## Protein content of acute mouse ventral midbrain slices (1 to 437 of 5681)

Coronal slices containing the ventral midbrain, where dopaminergic neurons of the substantia nigra and ventral tegmental area reside, were cut from adult mouse brains and frozen at once. Whole-tissue lysates were analysed by label-free data-independent acquisition mass spectrometry. Dopaminergic neurons are only a small fraction of the cells in this region.

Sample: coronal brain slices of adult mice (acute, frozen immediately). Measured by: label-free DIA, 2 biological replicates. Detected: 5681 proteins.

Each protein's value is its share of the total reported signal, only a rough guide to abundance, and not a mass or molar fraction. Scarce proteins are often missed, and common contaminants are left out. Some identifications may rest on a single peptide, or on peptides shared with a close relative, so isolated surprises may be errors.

rank	gene	protein_name	amount (ppm)	seen_in
1	Mbp	Myelin basic protein	19000	2/2
2	Tuba1b	Tubulin alpha-1B chain	18000	2/2
3	Tubb4b	Tubulin beta-4B chain	17000	2/2
4	Atp1a2	Sodium/potassium-transporting ATPase subunit alpha-2	16000	2/2
5	Plp1	Myelin proteolipid protein	16000	2/2
6	Actb	Actin, cytoplasmic 1	13000	2/2
7	Ckb	Creatine kinase B-type	9300	2/2
8	Gapdh	Glyceraldehyde-3-phosphate dehydrogenase	8700	2/2
9	Cnp	2',3'-cyclic-nucleotide 3'-phosphodiesterase	7000	2/2
10	Dpysl2	Dihydropyrimidinase-related protein 2	7000	2/2
11	Ywhab	14-3-3 protein beta/alpha	6300	2/2
12	Tubb2b	Tubulin beta-2B chain	6000	2/2
13	Tuba1c	Tubulin alpha-1C chain	5800	2/2
14	Atp5f1b	ATP synthase F(1) complex catalytic subunit beta, mitochondrial	5800	2/2
15	Tuba4a	Tubulin alpha-4A chain	5500	2/2
16	Calm1/Calm2/Calm3	Calmodulin-1	5300	2/2
17	Pkm	Pyruvate kinase PKM	5300	2/2
18	Tubb6	Tubulin beta-6 chain	5100	2/2
19	Ywhaz	14-3-3 protein zeta/delta	4900	2/2
20	Atp5f1a	ATP synthase F(1) complex subunit alpha, mitochondrial	4700	2/2
21	Aldoa	Fructose-bisphosphate aldolase A	4600	2/2
22	Slc25a4	ADP/ATP translocase 1	4600	2/2
23	Gnao1	Guanine nucleotide-binding protein G(o) subunit alpha	4600	2/2
24	Ina	Alpha-internexin	4400	2/2
25	Slc25a5	ADP/ATP translocase 2	4300	2/2
26	Atp1b1	Sodium/potassium-transporting ATPase subunit beta-1	4200	2/2
27	Uchl1	Ubiquitin carboxyl-terminal hydrolase isozyme L1	4100	2/2
28	Cox4i1	Cytochrome c oxidase subunit 4 isoform 1, mitochondrial	4000	2/2
29	Hspa8	Heat shock cognate 71 kDa protein	4000	2/2
30	Atp1a3	Sodium/potassium-transporting ATPase subunit alpha-3	4000	2/2
31	Got2	Aspartate aminotransferase, mitochondrial	3800	2/2
32	Nefl	Neurofilament light polypeptide	3800	2/2
33	Mdh2	Malate dehydrogenase, mitochondrial	3800	2/2
34	Mog	Myelin-oligodendrocyte glycoprotein	3700	2/2
35	Hsp90ab1	Heat shock protein HSP 90-beta	3700	2/2
36	Cfl1	Cofilin-1	3600	2/2
37	Ldhb	L-lactate dehydrogenase B chain	3600	2/2
38	H2bc4/H2bc3/H2bc7/…	Histone H2B type 1-C/E/G	3500	2/2
39	Mdh1	Malate dehydrogenase, cytoplasmic	3500	2/2
40	Gnb1	Guanine nucleotide-binding protein G(I)/G(S)/G(T) subunit beta-1	3500	2/2
41	Nefm	Neurofilament medium polypeptide	3400	2/2
42	Ppia	Peptidyl-prolyl cis-trans isomerase A	3400	2/2
43	Vdac1	Non-selective voltage-gated ion channel VDAC1	3400	2/2
44	Rps27a	Ubiquitin-ribosomal protein eS31 fusion protein	3300	2/2
45	Cox5b	Cytochrome c oxidase subunit 5B, mitochondrial	3200	2/2
46	Cox6b1	Cytochrome c oxidase subunit 6B1	3100	2/2
47	Aco2	Aconitate hydratase, mitochondrial	3100	2/2
48	Tpi1	Triosephosphate isomerase	3000	2/2
49	Stxbp1	Syntaxin-binding protein 1	3000	2/2
50	Eno1	Alpha-enolase	2900	2/2
51	Acta2	Actin, aortic smooth muscle	2800	2/2
52	Eno2	Gamma-enolase	2700	2/2
53	Idh3a	Isocitrate dehydrogenase [NAD] subunit alpha, mitochondrial	2700	2/2
54	Mtco2	Cytochrome c oxidase subunit 2	2600	2/2
55	Vsnl1	Visinin-like protein 1	2600	2/2
56	Sod1	Superoxide dismutase [Cu-Zn]	2600	2/2
57	Vim	Vimentin	2600	2/2
58	Glul	Glutamine synthetase	2600	2/2
59	Sncb	Beta-synuclein	2500	2/2
60	Syn1	Synapsin-1	2500	2/2
61	Tubb5	Tubulin beta-5 chain	2500	2/2
62	Hsd17b10	3-hydroxyacyl-CoA dehydrogenase type-2	2500	2/2
63	Aldoc	Fructose-bisphosphate aldolase C	2500	2/2
64	Gfap	Glial fibrillary acidic protein	2400	2/2
65	Slc6a11	Sodium- and chloride-dependent GABA transporter 3	2400	2/2
66	Sirt2	NAD-dependent protein deacetylase sirtuin-2	2400	2/2
67	Tubb2a	Tubulin beta-2A chain	2300	2/2
68	Tmsb4x	Thymosin beta-4	2300	2/2
69	Actg1	Actin, cytoplasmic 2	2300	2/2
70	Hspa1a	Heat shock 70 kDa protein 1A	2300	2/2
71	Eef1a2	Elongation factor 1-alpha 2	2300	2/2
72	Atp5mc1/Atp5mc2/Atp5mc3	ATP synthase F(0) complex subunit C1, mitochondrial	2200	2/2
73	Sptan1	Spectrin alpha chain, non-erythrocytic 1	2200	2/2
74	Tubb4a	Tubulin beta-4A chain	2200	2/2
75	Atp5pd	ATP synthase peripheral stalk subunit d, mitochondrial	2100	2/2
76	Prdx5	Peroxiredoxin-5, mitochondrial	2100	2/2
77	Abat	4-aminobutyrate aminotransferase, mitochondrial	2100	2/2
78	Ckmt1	Creatine kinase U-type, mitochondrial	2100	2/2
79	Ndufa4	Cytochrome c oxidase subunit NDUFA4	2100	2/2
80	H4c1	Histone H4	2100	2/2
81	Vdac2	Non-selective voltage-gated ion channel VDAC2	2000	2/2
82	Cox5a	Cytochrome c oxidase subunit 5A, mitochondrial	2000	2/2
83	Pgam1	Phosphoglycerate mutase 1	1900	2/2
84	Tubb3	Tubulin beta-3 chain	1900	2/2
85	Uqcrc1	Cytochrome b-c1 complex subunit 1, mitochondrial	1900	2/2
86	Ncam1	Neural cell adhesion molecule 1	1900	2/2
87	Stx1b	Syntaxin-1B	1900	2/2
88	Thy1	Thy-1 membrane glycoprotein	1900	2/2
89	Pgk1	Phosphoglycerate kinase 1	1900	2/2
90	Cox6c	Cytochrome c oxidase subunit 6C	1800	2/2
91	Atp1b2	Sodium/potassium-transporting ATPase subunit beta-2	1800	2/2
92	Gnb2	Guanine nucleotide-binding protein G(I)/G(S)/G(T) subunit beta-2	1800	2/2
93	Snap25	Synaptosomal-associated protein 25	1800	2/2
94	Ppie	Peptidyl-prolyl cis-trans isomerase E	1800	2/2
95	Syp	Synaptophysin	1800	2/2
96	Pdha1	Pyruvate dehydrogenase E1 component subunit alpha, somatic form, mitochondrial	1800	2/2
97	Atp5f1c	ATP synthase F(1) complex subunit gamma, mitochondrial	1800	2/2
98	Slc25a3	Solute carrier family 25 member 3	1800	2/2
99	Nefh	Neurofilament heavy polypeptide	1800	2/2
100	Hk1	Hexokinase-1	1800	2/2
101	Mapt	Microtubule-associated protein tau	1800	2/2
102	Pcp4	Calmodulin regulator protein PCP4	1700	2/2
103	Mag	Myelin-associated glycoprotein	1700	2/2
104	Acta1	Actin, alpha skeletal muscle	1700	2/2
105	Nme2	Nucleoside diphosphate kinase B	1700	2/2
106	Nsf	Vesicle-fusing ATPase	1600	2/2
107	Znf496	Zinc finger protein 496	1600	1/2
108	Ndrg2	Protein NDRG2	1600	2/2
109	Tpm3	Tropomyosin alpha-3 chain	1600	2/2
110	Cend1	Cell cycle exit and neuronal differentiation protein 1	1600	2/2
111	Ywhag	14-3-3 protein gamma	1500	2/2
112	Tuba3a	Tubulin alpha-3 chain	1500	2/2
113	Hspe1	10 kDa heat shock protein, mitochondrial	1500	2/2
114	Cltc	Clathrin heavy chain 1	1500	2/2
115	Map6	Microtubule-associated protein 6	1500	2/2
116	Pebp1	Phosphatidylethanolamine-binding protein 1	1500	2/2
117	Dlst	Dihydrolipoyllysine-residue succinyltransferase component of 2-oxoglutarate dehydrogenase complex, mitochondrial	1500	2/2
118	Gpm6a	Neuronal membrane glycoprotein M6-a	1500	2/2
119	Prdx6	Peroxiredoxin-6	1500	2/2
120	Got1	Aspartate aminotransferase, cytoplasmic	1500	2/2
121	Mif	Macrophage migration inhibitory factor	1500	2/2
122	Pgam2	Phosphoglycerate mutase 2	1500	2/2
123	Gpi	Glucose-6-phosphate isomerase	1400	2/2
124	Atp5me	ATP synthase F(0) complex subunit e, mitochondrial	1400	2/2
125	Slc1a2	Excitatory amino acid transporter 2	1400	2/2
126	Rab3a	Ras-related protein Rab-3A	1400	2/2
127	Eno3	Beta-enolase	1400	2/2
128	Cycs	Cytochrome c, somatic	1400	2/2
129	Vamp2	Vesicle-associated membrane protein 2	1400	2/2
130	Atp5if1	ATPase inhibitor, mitochondrial	1400	2/2
131	Ppp3ca	Protein phosphatase 3 catalytic subunit alpha	1400	2/2
132	Glud1	Glutamate dehydrogenase 1, mitochondrial	1400	2/2
133	Psap	Prosaposin	1400	2/2
134	Tppp	Tubulin polymerization-promoting protein	1400	2/2
135	Cox7a2	Cytochrome c oxidase subunit 7A2, mitochondrial	1400	2/2
136	Atp6v1a	V-type proton ATPase catalytic subunit A	1400	2/2
137	Rac3	Ras-related C3 botulinum toxin substrate 3	1300	2/2
138	Dlat	Dihydrolipoyllysine-residue acetyltransferase component of pyruvate dehydrogenase complex, mitochondrial	1300	2/2
139	Arf1/Arf3	ADP-ribosylation factor 1	1300	2/2
140	Atp6v0d1	V-type proton ATPase subunit d 1	1300	2/2
141	Hsp90aa1	Heat shock protein HSP 90-alpha	1200	2/2
142	Dbi	Acyl-CoA-binding protein	1200	2/2
143	Ca2	Carbonic anhydrase 2	1200	2/2
144	Atp5po	ATP synthase peripheral stalk subunit OSCP, mitochondrial	1200	2/2
145	Atp6v1b2	V-type proton ATPase subunit B, brain isoform	1200	2/2
146	Uqcrfs1	Cytochrome b-c1 complex subunit Rieske, mitochondrial	1200	2/2
147	Gdi1	Rab GDP dissociation inhibitor alpha	1200	2/2
148	Map1a	Microtubule-associated protein 1A	1200	2/2
149	Camk2b	Calcium/calmodulin-dependent protein kinase type II subunit beta	1200	2/2
150	Cyc1	Cytochrome c1, heme protein, mitochondrial	1200	2/2
151	Hspd1	60 kDa heat shock protein, mitochondrial	1200	2/2
152	Dld	Dihydrolipoyl dehydrogenase, mitochondrial	1100	2/2
153	Pcsk1n	ProSAAS	1100	2/2
154	Gdi2	Rab GDP dissociation inhibitor beta	1100	2/2
155	Gap43	Neuromodulin	1100	2/2
156	Arhgdia	Rho GDP-dissociation inhibitor 1	1100	2/2
157	Sucla2	Succinate--CoA ligase [ADP-forming] subunit beta, mitochondrial	1100	2/2
158	Ndufs1	NADH-ubiquinone oxidoreductase 75 kDa subunit, mitochondrial	1100	2/2
159	Ube2v1	Ubiquitin-conjugating enzyme E2 variant 1	1100	2/2
160	H1-4	Histone H1.4	1100	2/2
161	Hbb-b2	Hemoglobin subunit beta-2	1000	2/2
162	Pdhb	Pyruvate dehydrogenase E1 component subunit beta, mitochondrial	1000	2/2
163	Ddhd2	Triacylglycerol hydrolase DDHD2	1000	2/2
164	Uqcrq	Cytochrome b-c1 complex subunit 8	1000	2/2
165	Ppp3cb	Serine/threonine-protein phosphatase 2B catalytic subunit beta isoform	1000	2/2
166	Aldh5a1	Succinate-semialdehyde dehydrogenase, mitochondrial	1000	2/2
167	Slc4a4	Electrogenic sodium bicarbonate cotransporter 1	1000	2/2
168	Prdx1	Peroxiredoxin-1	1000	2/2
169	Atp1a1	Sodium/potassium-transporting ATPase subunit alpha-1	1000	2/2
170	Sptbn1	Spectrin beta chain, non-erythrocytic 1	1000	2/2
171	Uqcrb	Cytochrome b-c1 complex subunit 7	1000	2/2
172	Epb41l3	Band 4.1-like protein 3	1000	2/2
173	Atp5pb	ATP synthase peripheral stalk subunit b, mitochondrial	1000	2/2
174	Omg	Oligodendrocyte-myelin glycoprotein	990	2/2
175	Nrgn	Neurogranin	980	2/2
176	Syngr3	Synaptogyrin-3	980	2/2
177	Syt1	Synaptotagmin-1	980	2/2
178	Ppa1	Inorganic pyrophosphatase	970	2/2
179	Ywhae	14-3-3 protein epsilon	970	2/2
180	Ndufb10	NADH dehydrogenase [ubiquinone] 1 beta subcomplex subunit 10	970	2/2
181	Hint1	Adenosine 5'-monophosphoramidase HINT1	970	2/2
182	Ldha	L-lactate dehydrogenase A chain	970	2/2
183	Mapre3	Microtubule-associated protein RP/EB family member 3	960	2/2
184	Pfn2	Profilin-2	960	2/2
185	Ube2n	Ubiquitin-conjugating enzyme E2 N	960	2/2
186	Dstn	Destrin	960	2/2
187	Slc25a12	Electrogenic aspartate/glutamate antiporter SLC25A12, mitochondrial	960	2/2
188	Ppp2r1a	Serine/threonine-protein phosphatase 2A 65 kDa regulatory subunit A alpha isoform	960	2/2
189	Pvalb	Parvalbumin alpha	950	2/2
190	Atp6v0a1	V-type proton ATPase 116 kDa subunit a 1	940	2/2
191	Acot7	Cytosolic acyl coenzyme A thioester hydrolase	940	2/2
192	Uqcrh	Cytochrome b-c1 complex subunit 6, mitochondrial	930	2/2
193	Park7	Parkinson disease protein 7 homolog	920	2/2
194	H2ax	Histone H2AX	920	2/2
195	Stip1	Stress-induced-phosphoprotein 1	910	2/2
196	Marcks	Myristoylated alanine-rich C-kinase substrate	900	2/2
197	Rhoa	Transforming protein RhoA	900	2/2
198	Myh11	Myosin-11	900	2/2
199	Sh3gl1	Endophilin-A2	890	2/2
200	Atp5mf	ATP synthase F(0) complex subunit f, mitochondrial	890	2/2
201	Ahcyl1	S-adenosylhomocysteine hydrolase-like protein 1	890	2/2
202	Atp5f1d	ATP synthase F(1) complex subunit delta, mitochondrial	890	2/2
203	H1-3	Histone H1.3	890	2/2
204	Map1lc3b	Microtubule-associated protein 1 light chain 3 beta	880	2/2
205	Basp1	Brain acid soluble protein 1	880	2/2
206	Septin7	Septin-7	880	2/2
207	Cs	Citrate synthase, mitochondrial	880	2/2
208	Slc25a13	Electrogenic aspartate/glutamate antiporter SLC25A13, mitochondrial	880	2/2
209	Tagln3	Transgelin-3	880	2/2
210	C1qa	Complement C1q subcomponent subunit A	870	2/2
211	Gnai2	Guanine nucleotide-binding protein G(i) subunit alpha-2	870	2/2
212	Vcp	Transitional endoplasmic reticulum ATPase	860	2/2
213	Txn	Thioredoxin	860	2/2
214	Ap2m1	AP-2 complex subunit mu	850	2/2
215	Cplx2	Complexin-2	840	2/2
216	Sod2	Superoxide dismutase [Mn], mitochondrial	830	2/2
217	Ogdh	2-oxoglutarate dehydrogenase complex component E1	830	2/2
218	Syn2	Synapsin-2	820	2/2
219	Glo1	Lactoylglutathione lyase	820	2/2
220	Ak1	Adenylate kinase isoenzyme 1	800	2/2
221	Rab11b	Ras-related protein Rab-11B	800	2/2
222	Usp5	Ubiquitin carboxyl-terminal hydrolase 5	800	2/2
223	Cntn1	Contactin-1	790	2/2
224	Wdr1	WD repeat-containing protein 1	790	2/2
225	Cisd1	CDGSH iron-sulfur domain-containing protein 1	790	2/2
226	Tkt	Transketolase	790	2/2
227	Cd81	CD81 antigen	790	2/2
228	Ywhaq	14-3-3 protein theta	790	2/2
229	Qdpr	Dihydropteridine reductase	790	2/2
230	Gng7	Guanine nucleotide-binding protein G(I)/G(S)/G(O) subunit gamma-7	790	2/2
231	Sv2a	Synaptic vesicle glycoprotein 2A	790	2/2
232	Ppp2ca	Serine/threonine-protein phosphatase 2A catalytic subunit alpha isoform	780	2/2
233	Ap2b1	AP-2 complex subunit beta	780	2/2
234	Hadhb	Trifunctional enzyme subunit beta, mitochondrial	780	2/2
235	Atp6v1e1	V-type proton ATPase subunit E 1	780	2/2
236	Sdhb	Succinate dehydrogenase [ubiquinone] iron-sulfur subunit, mitochondrial	780	2/2
237	Ly6h	Lymphocyte antigen 6H	780	2/2
238	Prrt2	Proline-rich transmembrane protein 2	770	2/2
239	Map1b	Microtubule-associated protein 1B	770	2/2
240	Amph	Amphiphysin	770	2/2
241	Gstp1	Glutathione S-transferase P 1	770	2/2
242	Bcan	Brevican core protein	760	2/2
243	Dnm1	Dynamin-1	760	2/2
244	Ppp1r1b	Protein phosphatase 1 regulatory subunit 1B	760	2/2
245	Crmp1	Dihydropyrimidinase-related protein 1	750	2/2
246	Hspa9	Stress-70 protein, mitochondrial	750	2/2
247	Tnr	Tenascin-R	750	2/2
248	Rhog	Rho-related GTP-binding protein RhoG	750	2/2
249	Hpca	Neuron-specific calcium-binding protein hippocalcin	750	2/2
250	Gng12	Guanine nucleotide-binding protein G(I)/G(S)/G(O) subunit gamma-12	750	2/2
251	Atp5pf	ATP synthase peripheral stalk subunit F6, mitochondrial	750	2/2
252	Pfkm	ATP-dependent 6-phosphofructokinase, muscle type	750	2/2
253	Clta	Clathrin light chain A	740	2/2
254	Anxa5	Annexin A5	740	2/2
255	Stmn1	Stathmin	740	2/2
256	Gad2	Glutamate decarboxylase 2	740	2/2
257	Lsamp	Limbic system-associated membrane protein	740	2/2
258	Fscn1	Fascin	740	2/2
259	Rtn3	Reticulon-3	730	2/2
260	Tmsb10	Thymosin beta-10	730	2/2
261	Uqcrc2	Cytochrome b-c1 complex subunit 2, mitochondrial	730	2/2
262	Pacsin1	Protein kinase C and casein kinase substrate in neurons protein 1	730	2/2
263	Hpcal4	Hippocalcin-like protein 4	730	2/2
264	Rab6b	Ras-related protein Rab-6B	730	2/2
265	Pgrmc1	Membrane-associated progesterone receptor component 1	730	2/2
266	Ndufs8	NADH dehydrogenase [ubiquinone] iron-sulfur protein 8, mitochondrial	730	2/2
267	Ran	GTP-binding nuclear protein Ran	720	2/2
268	Dhrs1	Dehydrogenase/reductase SDR family member 1	720	2/2
269	Dnajc11	DnaJ homolog subfamily C member 11	720	2/2
270	Septin5	Septin-5	710	2/2
271	Cldn11	Claudin-11	710	2/2
272	Myh10	Myosin-10	710	2/2
273	Gpd2	Glycerol-3-phosphate dehydrogenase, mitochondrial	710	2/2
274	Gstm1	Glutathione S-transferase Mu 1	700	2/2
275	Ppp3r1	Calcineurin subunit B type 1	700	2/2
276	Hspa12a	Heat shock 70 kDa protein 12A	700	2/2
277	Atp2a2	Sarcoplasmic/endoplasmic reticulum calcium ATPase 2	700	2/2
278	Prdx2	Peroxiredoxin-2	700	2/2
279	Slc3a2	Amino acid transporter heavy chain SLC3A2	700	2/2
280	Mtatp8	ATP synthase F(0) complex subunit 8	700	2/2
281	Tspan2	Tetraspanin-2	700	2/2
282	Tpm1	Tropomyosin alpha-1 chain	690	2/2
283	Atp5mg	ATP synthase F(0) complex subunit g, mitochondrial	670	2/2
284	C1qbp	Complement component 1 Q subcomponent-binding protein, mitochondrial	670	2/2
285	Snca	Alpha-synuclein	670	2/2
286	Sfxn3	Sideroflexin-3	660	2/2
287	As3mt	Arsenite methyltransferase	660	2/2
288	Gng2	Guanine nucleotide-binding protein G(I)/G(S)/G(O) subunit gamma-2	660	2/2
289	Slc25a18	Mitochondrial glutamate carrier 2	660	2/2
290	Fabp5	Fatty acid-binding protein 5	640	2/2
291	Pygm	Glycogen phosphorylase, muscle form	640	2/2
292	Cadm2	Cell adhesion molecule 2	640	2/2
293	Sdha	Succinate dehydrogenase [ubiquinone] flavoprotein subunit, mitochondrial	640	2/2
294	Scg2	Secretogranin-2	640	2/2
295	Rap1b	Ras-related protein Rap-1b	640	2/2
296	Napg	Gamma-soluble NSF attachment protein	630	2/2
297	Scrn1	Secernin-1	630	2/2
298	Aldob	Fructose-bisphosphate aldolase B	630	2/2
299	Rhob	Rho-related GTP-binding protein RhoB	620	2/2
300	Igsf8	Immunoglobulin superfamily member 8	620	2/2
301	Dpysl3	Dihydropyrimidinase-related protein 3	620	2/2
302	Atg4b	Cysteine protease ATG4B	620	2/2
303	Actr3	Actin-related protein 3	620	2/2
304	Hnrnpa2b1	Heterogeneous nuclear ribonucleoproteins A2/B1	620	2/2
305	Cadm4	Cell adhesion molecule 4	610	2/2
306	Cadm3	Cell adhesion molecule 3	610	2/2
307	Ermn	Ermin	610	2/2
308	Apoe	Apolipoprotein E	610	2/2
309	Prdx3	Thioredoxin-dependent peroxide reductase, mitochondrial	610	2/2
310	Ywhah	14-3-3 protein eta	610	2/2
311	Ncdn	Neurochondrin	610	2/2
312	Aldh2	Aldehyde dehydrogenase, mitochondrial	610	2/2
313	Pdia3	Protein disulfide-isomerase A3	610	2/2
314	Gstm7	Glutathione S-transferase Mu 7	600	2/2
315	Auh	Methylglutaconyl-CoA hydratase, mitochondrial	600	2/2
316	Fkbp1a	Peptidyl-prolyl cis-trans isomerase FKBP1A	600	2/2
317	Immt	MICOS complex subunit Mic60	600	2/2
318	Ndufv2	NADH dehydrogenase [ubiquinone] flavoprotein 2, mitochondrial	600	2/2
319	Actr1a	Alpha-centractin	600	2/2
320	Ntm	Neurotrimin	600	2/2
321	Rtn1	Reticulon-1	600	2/2
322	Hsp90b1	Endoplasmin	600	2/2
323	Rtn4	Reticulon-4	590	2/2
324	Scamp5	Secretory carrier-associated membrane protein 5	590	2/2
325	Asrgl1	Isoaspartyl peptidase/L-asparaginase	590	2/2
326	Pde10a	cAMP and cAMP-inhibited cGMP 3',5'-cyclic phosphodiesterase 10A	590	2/2
327	Rab5a	Ras-related protein Rab-5A	590	2/2
328	Prkcb	Protein kinase C beta type	580	2/2
329	Snap91	Clathrin coat assembly protein AP180	580	2/2
330	Gatd3	Glutamine amidotransferase-like class 1 domain-containing protein 3, mitochondrial	570	2/2
331	Csrp1	Cysteine and glycine-rich protein 1	570	2/2
332	Fh	Fumarate hydratase, mitochondrial	560	2/2
333	Uba1	Ubiquitin-like modifier-activating enzyme 1	560	2/2
334	Mal2	Protein MAL2	560	2/2
335	Nme1	Nucleoside diphosphate kinase A	560	2/2
336	Pde2a	cGMP-dependent 3',5'-cyclic phosphodiesterase	560	2/2
337	Rida	2-iminobutanoate/2-iminopropanoate deaminase	550	2/2
338	Ndufs3	NADH dehydrogenase [ubiquinone] iron-sulfur protein 3, mitochondrial	550	2/2
339	Idh3g	Isocitrate dehydrogenase [NAD] subunit gamma 1, mitochondrial	550	2/2
340	Rab6a	Ras-related protein Rab-6A	550	2/2
341	Map2	Microtubule-associated protein 2	550	2/2
342	Vapb	Vesicle-associated membrane protein-associated protein B	540	2/2
343	Ptprz1	Receptor-type tyrosine-protein phosphatase zeta	540	2/2
344	Suclg1	Succinate--CoA ligase [ADP/GDP-forming] subunit alpha, mitochondrial	540	2/2
345	Dnajc5	DnaJ homolog subfamily C member 5	540	2/2
346	Capzb	F-actin-capping protein subunit beta	540	2/2
347	Slc32a1	Vesicular inhibitory amino acid transporter	540	2/2
348	Cplx1	Complexin-1	540	2/2
349	Cbr1	Carbonyl reductase [NADPH] 1	540	2/2
350	Cfl2	Cofilin-2	540	2/2
351	Aco1	Cytoplasmic aconitate hydratase	540	2/2
352	Ndufb6	NADH dehydrogenase [ubiquinone] 1 beta subcomplex subunit 6	540	2/2
353	Atp6v1g2	V-type proton ATPase subunit G 2	530	2/2
354	Arpc4	Actin-related protein 2/3 complex subunit 4	530	2/2
355	Dynll2	Dynein light chain 2, cytoplasmic	530	2/2
356	Hebp1	Heme-binding protein 1	530	2/2
357	Ndufv1	NADH dehydrogenase [ubiquinone] flavoprotein 1, mitochondrial	530	2/2
358	Ndufb2	NADH dehydrogenase [ubiquinone] 1 beta subcomplex subunit 2, mitochondrial	520	2/2
359	Eif4h	Eukaryotic translation initiation factor 4H	520	2/2
360	Ndufs6	NADH dehydrogenase [ubiquinone] iron-sulfur protein 6, mitochondrial	520	2/2
361	Pc	Pyruvate carboxylase, mitochondrial	520	2/2
362	Vdac3	Non-selective voltage-gated ion channel VDAC3	520	2/2
363	Bcas1	Breast carcinoma-amplified sequence 1 homolog	520	2/2
364	Gstm5	Glutathione S-transferase Mu 5	520	2/2
365	Pde1b	Dual specificity calcium/calmodulin-dependent 3',5'-cyclic nucleotide phosphodiesterase 1B	520	2/2
366	Pdxk	Pyridoxal kinase	520	2/2
367	Cadps	Calcium-dependent secretion activator 1	520	2/2
368	Palm	Paralemmin-1	520	2/2
369	Map2k1	Dual specificity mitogen-activated protein kinase kinase 1	510	2/2
370	Dnm3	Dynamin-3	510	2/2
371	Slc25a11	Mitochondrial 2-oxoglutarate/malate carrier protein	510	2/2
372	Ndufb8	NADH dehydrogenase [ubiquinone] 1 beta subcomplex subunit 8, mitochondrial	510	2/2
373	Apoo	MICOS complex subunit Mic26	500	2/2
374	Gad1	Glutamate decarboxylase 1	500	2/2
375	Necap1	Adaptin ear-binding coat-associated protein 1	500	2/2
376	Atp1b3	Sodium/potassium-transporting ATPase subunit beta-3	500	2/2
377	Rab3d	Ras-related protein Rab-3D	500	2/2
378	Tufm	Elongation factor Tu, mitochondrial	500	2/2
379	Tppp3	Tubulin polymerization-promoting protein family member 3	500	2/2
380	Cltb	Clathrin light chain B	490	2/2
381	Pygb	Glycogen phosphorylase, brain form	490	2/2
382	Vat1l	Synaptic vesicle membrane protein VAT-1 homolog-like	490	2/2
383	Canx	Calnexin	490	2/2
384	Calb2	Calretinin	490	2/2
385	Rab14	Ras-related protein Rab-14	490	2/2
386	Ddt	D-dopachrome decarboxylase	490	2/2
387	Camk2a	Calcium/calmodulin-dependent protein kinase type II subunit alpha	490	2/2
388	Fth1	Ferritin heavy chain	480	2/2
389	Npepps	Puromycin-sensitive aminopeptidase	480	2/2
390	Rplp2	Large ribosomal subunit protein P2	480	2/2
391	Hspa4	Heat shock 70 kDa protein 4	480	2/2
392	Gltp	Glycolipid transfer protein	480	2/2
393	Gja1	Gap junction alpha-1 protein	480	2/2
394	Atp2b2	Plasma membrane calcium-transporting ATPase 2	480	2/2
395	Vcan	Versican core protein	480	2/2
396	Dctn2	Dynactin subunit 2	480	2/2
397	Pafah1b2	Platelet-activating factor acetylhydrolase IB subunit alpha2	480	2/2
398	Septin6	Septin-6	470	2/2
399	Ap2a2	AP-2 complex subunit alpha-2	470	2/2
400	Sfxn5	Sideroflexin-5	470	2/2
401	Myl6	Myosin light polypeptide 6	470	2/2
402	Calr	Calreticulin	470	2/2
403	Slc2a1	Solute carrier family 2, facilitated glucose transporter member 1	470	2/2
404	Ppp1r7	Protein phosphatase 1 regulatory subunit 7	470	2/2
405	Oxct1	Succinyl-CoA:3-ketoacid coenzyme A transferase 1, mitochondrial	470	2/2
406	Otub1	Ubiquitin thioesterase OTUB1	470	2/2
407	Ndufa10	NADH dehydrogenase [ubiquinone] 1 alpha subcomplex subunit 10, mitochondrial	470	2/2
408	Phgdh	D-3-phosphoglycerate dehydrogenase	470	2/2
409	Hnrnpa3	Heterogeneous nuclear ribonucleoprotein A3	470	2/2
410	Syt2	Synaptotagmin-2	470	2/2
411	Nptn	Neuroplastin	470	2/2
412	Ndufb11	NADH dehydrogenase [ubiquinone] 1 beta subcomplex subunit 11, mitochondrial	460	2/2
413	Acat1	Acetyl-CoA acetyltransferase, mitochondrial	460	2/2
414	Etfb	Electron transfer flavoprotein subunit beta	460	2/2
415	Add1	Alpha-adducin	460	2/2
416	Fbxo2	F-box only protein 2	460	2/2
417	Vat1	Synaptic vesicle membrane protein VAT-1 homolog	460	2/2
418	Gsta4	Glutathione S-transferase A4	460	2/2
419	Gpm6b	Neuronal membrane glycoprotein M6-b	460	2/2
420	Slc6a1	Sodium- and chloride-dependent GABA transporter 1	460	2/2
421	Slc17a6	Vesicular glutamate transporter 2	460	2/2
422	Mt3	Metallothionein-3	460	2/2
423	Hba	Hemoglobin subunit alpha	460	2/2
424	Hspa5	Endoplasmic reticulum chaperone BiP	460	2/2
425	Ndufb7	NADH dehydrogenase [ubiquinone] 1 beta subcomplex subunit 7	460	2/2
426	Ric8b	Chaperone Ric-8B	460	2/2
427	Ndufa2	NADH dehydrogenase [ubiquinone] 1 alpha subcomplex subunit 2	460	2/2
428	Ndufs5	NADH dehydrogenase [ubiquinone] iron-sulfur protein 5	460	2/2
429	Hprt1	Hypoxanthine-guanine phosphoribosyltransferase	450	2/2
430	Aldh6a1	Methylmalonate-semialdehyde/malonate-semialdehyde dehydrogenase [acylating], mitochondrial	450	2/2
431	Nfasc	Neurofascin	450	2/2
432	Atp6v1c1	V-type proton ATPase subunit C 1	450	2/2
433	Snap47	Synaptosomal-associated protein 47	450	2/2
434	Tenm2	Teneurin-2	450	2/2
435	Ndufc2	NADH dehydrogenase [ubiquinone] 1 subunit C2	450	2/2
436	mt-Nd3	NADH-ubiquinone oxidoreductase chain 3	450	2/2
437	Pfkp	ATP-dependent 6-phosphofructokinase, platelet type	450	2/2

Myelin basic protein, PLP1, CNP and MOG rank among the most abundant proteins, and neurofilaments and alpha-internexin are prominent. This reflects the heavily myelinated fibre tracts of the ventral midbrain.